Title: Saccharomyces cerevisiae SLN1, Osmosensing histidine protein kinase SLN1

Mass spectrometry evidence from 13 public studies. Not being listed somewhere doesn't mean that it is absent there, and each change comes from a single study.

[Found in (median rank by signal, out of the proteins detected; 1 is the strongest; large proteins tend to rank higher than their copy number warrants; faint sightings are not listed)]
* cultured cells	#2500 of 3900 (4 studies, 2200 to 2600)

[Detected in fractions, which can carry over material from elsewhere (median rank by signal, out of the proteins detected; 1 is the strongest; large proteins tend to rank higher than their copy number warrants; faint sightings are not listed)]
* cultured cells, ER membranes, Rtn1 immunoisolation	#350 of 2300 (1 study)
* cultured cells, ER membranes, Elo3 immunoisolation	#410 of 2100 (1 study)
* cultured cells, vacuolar membrane	#770 of 2600 (1 study)

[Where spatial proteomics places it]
* plasma membrane	yeast cells

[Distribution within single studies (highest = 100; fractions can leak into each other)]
* fractions of cultured cells: ER membranes, Rtn1 immunoisolation 100, carbonate-washed membranes 58, crude membranes 25, whole 13

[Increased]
* wild-type Saccharomyces cerevisiae cells grown in SCD medium | tunicamycin (4 h) vs untreated, in rpn4 deletion cells | 1.5× (n=4)
* whole cells of Saccharomyces cerevisiae strain BY4741 | oleate vs glucose as carbon source | 1.7× (n=4)

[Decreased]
* mitochondria isolated from Saccharomyces cerevisiae YPH499 cells | 37 °C vs 23 °C in wild type | 1.6× (n=4)

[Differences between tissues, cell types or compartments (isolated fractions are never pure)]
* Saccharomyces cerevisiae cells expressing Elo3 bait grown in SCD complete medium | Elo3-isolated ER membranes vs whole cell lysate | 14× higher (n=3)
* Saccharomyces cerevisiae cells expressing Rtn1 bait grown in SCD complete medium | Rtn1-isolated ER membranes vs whole cell lysate | 14× higher (n=3)

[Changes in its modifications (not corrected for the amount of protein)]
* S441 phosphorylation (P39928): Saccharomyces cerevisiae BY4741 cells | starvation vs exponential growth | 4.8× higher (n=2)
* S473 phosphorylation (P39928): Saccharomyces cerevisiae BY4741 cells | starvation vs exponential growth | quantified only in Exponential (n=2)
* S758 phosphorylation (P39928): Saccharomyces cerevisiae cells grown in synthetic dextrose complete medium | rapamycin for 1 h vs untreated, in npr1 deletion cells | 1.5× lower (n=3)
* S758 phosphorylation (P39928): Saccharomyces cerevisiae wild-type cells grown in synthetic dextrose complete medium | nitrogen starvation vs exponential growth, wild type | 2.5× lower (n=6)
* S767 phosphorylation (P39928): Saccharomyces cerevisiae cells grown in synthetic dextrose complete medium | rapamycin for 1 h vs untreated, in npr1 deletion cells | 1.6× lower (n=3)
* S770 phosphorylation (P39928): Saccharomyces cerevisiae cells grown in synthetic dextrose complete medium | rapamycin for 1 h vs untreated, in npr1 deletion cells | 1.5× lower (n=3)
* S833 phosphorylation (P39928): Saccharomyces cerevisiae cells grown in SD medium | 8 days of starvation vs exponential growth, both untreated | 12× lower (n=3)
* S833 phosphorylation (P39928): Saccharomyces cerevisiae BY4741 cells | starvation vs exponential growth | 3.5× lower (n=2)